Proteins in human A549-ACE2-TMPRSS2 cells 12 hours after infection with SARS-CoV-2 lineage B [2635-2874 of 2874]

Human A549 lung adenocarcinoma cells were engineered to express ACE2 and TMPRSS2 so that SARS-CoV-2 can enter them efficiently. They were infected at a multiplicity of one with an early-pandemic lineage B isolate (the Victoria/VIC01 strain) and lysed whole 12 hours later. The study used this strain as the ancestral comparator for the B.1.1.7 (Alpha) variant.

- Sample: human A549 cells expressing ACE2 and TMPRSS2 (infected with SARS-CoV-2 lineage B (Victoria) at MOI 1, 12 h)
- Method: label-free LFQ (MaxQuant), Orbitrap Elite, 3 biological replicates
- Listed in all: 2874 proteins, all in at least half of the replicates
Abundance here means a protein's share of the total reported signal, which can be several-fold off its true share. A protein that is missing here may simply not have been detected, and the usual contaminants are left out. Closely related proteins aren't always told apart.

rank,gene,protein name,share (ppm),detected in
2635,SMN1,Survival motor neuron protein,9.5,2/3
2636,MT-CO1,Cytochrome c oxidase subunit 1,9.5,2/3
2637,MRPS21,Small ribosomal subunit protein bS21m,9.3,2/3
2638,NBN,Nibrin,9.3,3/3
2639,PITHD1,PITH domain-containing protein 1,9.2,3/3
2640,RIN1,Ras and Rab interactor 1,9.2,3/3
2641,NDUFB9,NADH dehydrogenase [ubiquinone] 1 beta subcomplex subunit 9,9.2,2/3
2642,CDK6,Cyclin-dependent kinase 6,9.2,3/3
2643,NFU1,"NFU1 iron-sulfur cluster scaffold homolog, mitochondrial",9.2,2/3
2644,FHL2,Four and a half LIM domains protein 2,9.2,3/3
2645,MMAB,Corrinoid adenosyltransferase MMAB,9.1,3/3
2646,PPP1R9B,Neurabin-2,9.1,2/3
2647,KDSR,3-ketodihydrosphingosine reductase,9.1,2/3
2648,SMARCD2/SMARCD3,SWI/SNF-related matrix-associated actin-dependent regulator of chromatin subfamily D member 2,9.1,3/3
2649,TFPI2,Tissue factor pathway inhibitor 2,9.1,3/3
2650,NELFB,Negative elongation factor B,9,3/3
2651,LRPAP1,Alpha-2-macroglobulin receptor-associated protein,9,2/3
2652,BAIAP2,BAR/IMD domain-containing adapter protein 2,9,3/3
2653,EHBP1L1,EH domain-binding protein 1-like protein 1,9,3/3
2654,BRI3BP,BRI3-binding protein,9,2/3
2655,SMG9,Nonsense-mediated mRNA decay factor SMG9,9,3/3
2656,TOM1L2,TOM1-like protein 2,9,3/3
2657,RRP15,RRP15-like protein,9,3/3
2658,GATAD2A,Transcriptional repressor p66-alpha,9,3/3
2659,YIF1A,Protein YIF1A,9,3/3
2660,SCRN1,Secernin-1,8.9,2/3
2661,SHPK,Sedoheptulokinase,8.9,2/3
2662,XPC,DNA repair protein complementing XP-C cells,8.9,2/3
2663,ECHDC1,Ethylmalonyl-CoA decarboxylase,8.9,3/3
2664,IFI35,Interferon-induced 35 kDa protein,8.9,2/3
2665,AXL,Tyrosine-protein kinase receptor UFO,8.9,3/3
2666,AGMAT,"Guanidino acid hydrolase, mitochondrial",8.9,3/3
2667,PEX14,Peroxisomal membrane protein PEX14,8.8,3/3
2668,TNFRSF10A,Tumor necrosis factor receptor superfamily member 10A,8.8,3/3
2669,XRCC1,DNA repair protein XRCC1,8.8,3/3
2670,GPATCH4,G patch domain-containing protein 4,8.8,3/3
2671,IQSEC2/IQSEC1,IQ motif and SEC7 domain-containing protein 2,8.7,2/3
2672,MFAP1,Microfibrillar-associated protein 1,8.7,3/3
2673,PACS1,Phosphofurin acidic cluster sorting protein 1,8.7,2/3
2674,EXOC8,Exocyst complex component 8,8.7,3/3
2675,ZC3H11A,Zinc finger CCCH domain-containing protein 11A,8.7,3/3
2676,ACSS2,"Acetyl-coenzyme A synthetase, cytoplasmic",8.6,3/3
2677,RIOX1,Ribosomal oxygenase 1,8.6,3/3
2678,MICU2,"Calcium uptake protein 2, mitochondrial",8.6,2/3
2679,CBX8,Chromobox protein homolog 8,8.6,3/3
2680,PGM2L1,"Glucose 1,6-bisphosphate synthase",8.6,2/3
2681,SEL1L,Protein sel-1 homolog 1,8.5,2/3
2682,DHX38,Pre-mRNA-splicing factor ATP-dependent RNA helicase PRP16,8.5,3/3
2683,WDR44,WD repeat-containing protein 44,8.5,2/3
2684,OXSM,"3-oxoacyl-[acyl-carrier-protein] synthase, mitochondrial",8.4,3/3
2685,FNTA,Protein farnesyltransferase/geranylgeranyltransferase type-1 subunit alpha,8.4,3/3
2686,KNTC1,Kinetochore-associated protein 1,8.4,2/3
2687,SMOX,Spermine oxidase,8.4,3/3
2688,FOCAD,Focadhesin,8.3,3/3
2689,DIDO1,Death-inducer obliterator 1,8.3,3/3
2690,NEK9,Serine/threonine-protein kinase Nek9,8.3,3/3
2691,ANO6,Anoctamin-6,8.3,2/3
2692,BIRC6,Dual E2 ubiquitin-conjugating enzyme/E3 ubiquitin-protein ligase BIRC6,8.2,2/3
2693,UBASH3B,Ubiquitin-associated and SH3 domain-containing protein B,8.2,3/3
2694,MIA2,Melanoma inhibitory activity protein 2,8.2,2/3
2695,DHODH,"Dihydroorotate dehydrogenase (quinone), mitochondrial",8.2,3/3
2696,ASCC3,Activating signal cointegrator 1 complex subunit 3,8.1,3/3
2697,OGFOD1,Prolyl 3-hydroxylase OGFOD1,8.1,3/3
2698,CLDN1,Claudin-1,8,2/3
2699,PLPP1,Phospholipid phosphatase 1,8,2/3
2700,HTRA1,Serine protease HTRA1,7.9,3/3
2701,TBK1,Serine/threonine-protein kinase TBK1,7.9,3/3
2702,WDR26,WD repeat-containing protein 26,7.9,2/3
2703,USP8,Ubiquitin carboxyl-terminal hydrolase 8,7.9,2/3
2704,HIGD1A/HIGD1C,"HIG1 domain family member 1A, mitochondrial",7.9,3/3
2705,ARFGEF2,Brefeldin A-inhibited guanine nucleotide-exchange protein 2,7.9,2/3
2706,MARK2,Serine/threonine-protein kinase MARK2,7.9,3/3
2707,EXOC6,Exocyst complex component 6,7.9,3/3
2708,XAB2,Pre-mRNA-splicing factor SYF1,7.9,3/3
2709,PTER,N-acetyltaurine hydrolase,7.9,2/3
2710,MOCS2,Molybdopterin synthase catalytic subunit,7.8,3/3
2711,CEMIP2,Cell surface hyaluronidase CEMIP2,7.8,2/3
2712,DOCK10,Dedicator of cytokinesis protein 10,7.8,3/3
2713,EIPR1,EARP and GARP complex-interacting protein 1,7.8,3/3
2714,URI1,Unconventional prefoldin RPB5 interactor 1,7.8,2/3
2715,UPF2,Regulator of nonsense transcripts 2,7.8,3/3
2716,LRWD1,Leucine-rich repeat and WD repeat-containing protein 1,7.7,2/3
2717,SNX9,Sorting nexin-9,7.7,3/3
2718,ZNF598,E3 ubiquitin-protein ligase ZNF598,7.7,3/3
2719,DAGLB,Diacylglycerol lipase-beta,7.7,3/3
2720,AGO2/AGO1/AGO3,Protein argonaute-2,7.7,2/3
2721,ITCH/WWP1,E3 ubiquitin-protein ligase Itchy homolog,7.6,3/3
2722,MYEF2,Myelin expression factor 2,7.5,2/3
2723,HTATSF1,17S U2 SnRNP complex component HTATSF1,7.5,3/3
2724,FNTB,Protein farnesyltransferase subunit beta,7.4,3/3
2725,SNTB2,Beta-2-syntrophin,7.4,2/3
2726,COMMD9,COMM domain-containing protein 9,7.4,3/3
2727,RAB5IF,GEL complex subunit OPTI,7.3,2/3
2728,MYLK,"Myosin light chain kinase, smooth muscle",7.3,3/3
2729,GNAI1,Guanine nucleotide-binding protein G(i) subunit alpha-1,7.3,3/3
2730,RNF40,E3 ubiquitin-protein ligase BRE1B,7.3,3/3
2731,ANAPC1,Anaphase-promoting complex subunit 1,7.3,3/3
2732,APP,Amyloid-beta precursor protein,7.3,2/3
2733,CCDC137,Coiled-coil domain-containing protein 137,7.3,2/3
2734,CHD1L,Chromodomain-helicase-DNA-binding protein 1-like,7.2,3/3
2735,GTF3C2,General transcription factor 3C polypeptide 2,7.2,2/3
2736,ERAL1,"GTPase Era, mitochondrial",7.2,2/3
2737,ARHGAP5,Rho GTPase-activating protein 5,7.2,2/3
2738,SLX9,Ribosome biogenesis protein SLX9 homolog,7.2,2/3
2739,YY1/YY2,Transcriptional repressor protein YY1,7.2,2/3
2740,HBS1L,HBS1-like protein,7.1,3/3
2741,TTC27,Tetratricopeptide repeat protein 27,7.1,2/3
2742,STX8,Syntaxin-8,7.1,3/3
2743,RIPK1,Receptor-interacting serine/threonine-protein kinase 1,7.1,2/3
2744,PARP2,Poly [ADP-ribose] polymerase 2,7.1,3/3
2745,CYB5R1,NADH-cytochrome b5 reductase 1,7.1,3/3
2746,DHRSX,Polyprenol dehydrogenase,7.1,3/3
2747,FASTKD5,"FAST kinase domain-containing protein 5, mitochondrial",7.1,3/3
2748,BID,BH3-interacting domain death agonist,7,2/3
2749,PAXX,Protein PAXX,7,2/3
2750,ADA,Adenosine deaminase,7,3/3
2751,HARS2,"Histidine--tRNA ligase, mitochondrial",6.9,3/3
2752,SPART,Spartin,6.9,2/3
2753,TAP1,Antigen peptide transporter 1,6.9,3/3
2754,ELMO2,Engulfment and cell motility protein 2,6.9,2/3
2755,DNAJC5,DnaJ homolog subfamily C member 5,6.8,3/3
2756,ADGRE5,Adhesion G protein-coupled receptor E5,6.8,3/3
2757,APIP,Methylthioribulose-1-phosphate dehydratase,6.8,2/3
2758,FBXO7,F-box only protein 7,6.8,3/3
2759,YTHDC2,3'-5' RNA helicase YTHDC2,6.7,2/3
2760,RIOK1,Serine/threonine-protein kinase RIO1,6.7,3/3
2761,CDIPT,CDP-diacylglycerol--inositol 3-phosphatidyltransferase,6.7,2/3
2762,DLG1,Disks large homolog 1,6.7,3/3
2763,SDC1,Syndecan-1,6.7,2/3
2764,INPP4B,Inositol polyphosphate 4-phosphatase type II,6.7,3/3
2765,DNPEP,Aspartyl aminopeptidase,6.6,2/3
2766,RBM34,RNA-binding protein 34,6.5,3/3
2767,VEZF1,Vascular endothelial zinc finger 1,6.5,2/3
2768,GALK2,N-acetylgalactosamine kinase,6.5,2/3
2769,SLC30A1,Proton-coupled zinc antiporter SLC30A1,6.5,2/3
2770,STBD1,Starch-binding domain-containing protein 1,6.5,3/3
2771,PLBD2,Putative phospholipase B-like 2,6.4,2/3
2772,IWS1,Protein IWS1 homolog,6.4,2/3
2773,AMIGO2,Amphoterin-induced protein 2,6.3,3/3
2774,KCMF1,E3 ubiquitin-protein ligase KCMF1,6.3,3/3
2775,CNOT2,CCR4-NOT transcription complex subunit 2,6.2,2/3
2776,PRMT7,Protein arginine N-methyltransferase 7,6.2,2/3
2777,MED1,Mediator of RNA polymerase II transcription subunit 1,6.1,3/3
2778,SENP3,Sentrin-specific protease 3,6.1,2/3
2779,ASDURF,ASNSD1 upstream open reading frame protein,6.1,2/3
2780,CDC20,Cell division cycle protein 20 homolog,6.1,3/3
2781,NCDN,Neurochondrin,6.1,3/3
2782,MAP2K6,Dual specificity mitogen-activated protein kinase kinase 6,6.1,3/3
2783,NADSYN1,Glutamine-dependent NAD(+) synthetase,6,2/3
2784,GTPBP1,GTP-binding protein 1,5.9,3/3
2785,UBXN7,UBX domain-containing protein 7,5.9,3/3
2786,LARP7,La-related protein 7,5.9,3/3
2787,WDR48,WD repeat-containing protein 48,5.9,3/3
2788,SRPK2,SRSF protein kinase 2,5.9,3/3
2789,CC2D1A,Coiled-coil and C2 domain-containing protein 1A,5.8,3/3
2790,ISG15,Ubiquitin-like protein ISG15,5.8,2/3
2791,HPF1,Histone PARylation factor 1,5.8,2/3
2792,GAMT,Guanidinoacetate N-methyltransferase,5.8,2/3
2793,MRTFB/MRTFA,Myocardin-related transcription factor B,5.7,2/3
2794,CNOT11,CCR4-NOT transcription complex subunit 11,5.7,2/3
2795,BRAT1,Integrator complex assembly factor BRAT1,5.6,3/3
2796,GPHN,Gephyrin,5.6,2/3
2797,YIPF6,Protein YIPF6,5.6,3/3
2798,OXA1L,Mitochondrial inner membrane protein OXA1L,5.6,2/3
2799,GALNT1,Polypeptide N-acetylgalactosaminyltransferase 1,5.5,2/3
2800,CC2D1B,Coiled-coil and C2 domain-containing protein 1B,5.5,3/3
2801,NELFE,Negative elongation factor E,5.5,3/3
2802,FAM83H,Protein FAM83H,5.5,3/3
2803,SPECC1,Cytospin-B,5.5,3/3
2804,DIS3L2,DIS3-like exonuclease 2,5.5,2/3
2805,DBT,"Lipoamide acyltransferase component of branched-chain alpha-keto acid dehydrogenase complex, mitochondrial",5.5,3/3
2806,TCF25,Ribosome quality control complex subunit TCF25,5.4,2/3
2807,ATL2,Atlastin-2,5.4,2/3
2808,RHBDD2,Rhomboid domain-containing protein 2,5.3,2/3
2809,RAB39A,Ras-related protein Rab-39A,5.3,2/3
2810,UBQLN4,Ubiquilin-4,5.2,2/3
2811,TENT4B,Terminal nucleotidyltransferase 4B,5.1,2/3
2812,ZFP91,E3 ubiquitin-protein ligase ZFP91,5.1,2/3
2813,CDC42EP4,Cdc42 effector protein 4,5,2/3
2814,PDZD8,PDZ domain-containing protein 8,5,2/3
2815,MTUS1,Microtubule-associated tumor suppressor 1,4.9,2/3
2816,DDI2,Protein DDI1 homolog 2,4.9,2/3
2817,CDKN2AIP,CDKN2A-interacting protein,4.9,3/3
2818,TAOK1,Serine/threonine-protein kinase TAO1,4.9,2/3
2819,ARHGAP17,Rho GTPase-activating protein 17,4.9,2/3
2820,SPATS2,Spermatogenesis-associated serine-rich protein 2,4.8,3/3
2821,CSRP2,Cysteine and glycine-rich protein 2,4.8,2/3
2822,ATG7,Ubiquitin-like modifier-activating enzyme ATG7,4.8,2/3
2823,GPRC5C,G-protein coupled receptor family C group 5 member C,4.7,2/3
2824,ATRX,Transcriptional regulator ATRX,4.7,3/3
2825,TCIRG1,V-type proton ATPase 116 kDa subunit a 3,4.6,2/3
2826,CIT,Citron Rho-interacting kinase,4.6,2/3
2827,NABP2,SOSS complex subunit B1,4.5,3/3
2828,ASH2L,Set1/Ash2 histone methyltransferase complex subunit ASH2,4.5,2/3
2829,ALDH4A1,"Delta-1-pyrroline-5-carboxylate dehydrogenase, mitochondrial",4.4,3/3
2830,HEATR5A,HEAT repeat-containing protein 5A,4.4,3/3
2831,NEDD1,Protein NEDD1,4.3,3/3
2832,STK3/STK4,Serine/threonine-protein kinase 3,4.3,2/3
2833,STRN4,Striatin-4,4.3,2/3
2834,TOE1,Target of EGR1 protein 1,4.2,2/3
2835,ABCG2,Broad substrate specificity ATP-binding cassette transporter ABCG2,4.2,2/3
2836,SAMHD1,Deoxynucleoside triphosphate triphosphohydrolase SAMHD1,4.1,2/3
2837,HELLS,Lymphoid-specific helicase,4,2/3
2838,TMEM106B,Transmembrane protein 106B,4,2/3
2839,POLR1F,DNA-directed RNA polymerase I subunit RPA43,3.9,3/3
2840,GOLGA3,Golgin subfamily A member 3,3.9,2/3
2841,GMDS,"GDP-mannose 4,6 dehydratase",3.9,2/3
2842,DOHH,Deoxyhypusine hydroxylase,3.9,3/3
2843,MUC5AC,Mucin-5AC,3.8,3/3
2844,SMARCD1,SWI/SNF-related matrix-associated actin-dependent regulator of chromatin subfamily D member 1,3.8,3/3
2845,SPIN1/SPIN3,Spindlin-1,3.7,2/3
2846,NACC1,Nucleus accumbens-associated protein 1,3.7,3/3
2847,VPS51,Vacuolar protein sorting-associated protein 51 homolog,3.6,2/3
2848,ZNF428,Zinc finger protein 428,3.6,2/3
2849,ARRB1,Beta-arrestin-1,3.6,3/3
2850,INTS9,Integrator complex subunit 9,3.5,2/3
2851,SAAL1,Protein SAAL1,3.5,2/3
2852,FAHD2A/FAHD2B,"Oxaloacetate tautomerase FAHD2A, mitochondrial",3.4,2/3
2853,COQ3,"Ubiquinone biosynthesis O-methyltransferase, mitochondrial",3.3,2/3
2854,USP36,Ubiquitin carboxyl-terminal hydrolase 36,3.3,2/3
2855,RAP1GAP,Rap1 GTPase-activating protein 1,3,2/3
2856,PCCB,"Propionyl-CoA carboxylase beta chain, mitochondrial",2.9,2/3
2857,SPAG1,Sperm-associated antigen 1,2.7,3/3
2858,RASSF7,Ras association domain-containing protein 7,2.7,3/3
2859,ANLN,Anillin,2.5,3/3
2860,TANC2,Protein TANC2,2.5,2/3
2861,AGRN,Agrin,2.4,3/3
2862,GLE1,mRNA export factor GLE1,2.3,2/3
2863,KIDINS220,Kinase D-interacting substrate of 220 kDa,2.3,3/3
2864,TRRAP,Transformation/transcription domain-associated protein,2.2,3/3
2865,CYP2S1,Cytochrome P450 2S1,2.2,3/3
2866,OTUD4,OTU domain-containing protein 4,2.2,3/3
2867,PRRC2B,Protein PRRC2B,2.1,2/3
2868,NVL,Nuclear valosin-containing protein-like,2.1,3/3
2869,GALNT10/GALNTL6,Polypeptide N-acetylgalactosaminyltransferase 10,2,2/3
2870,YJU2,Splicing factor YJU2,2,3/3
2871,ATXN2,Ataxin-2,1.4,2/3
2872,ZBTB11,Zinc finger and BTB domain-containing protein 11,1.2,2/3
2873,RNF167,E3 ubiquitin-protein ligase RNF167,0.71,3/3
2874,TWNK,Twinkle mtDNA helicase,0.61,2/3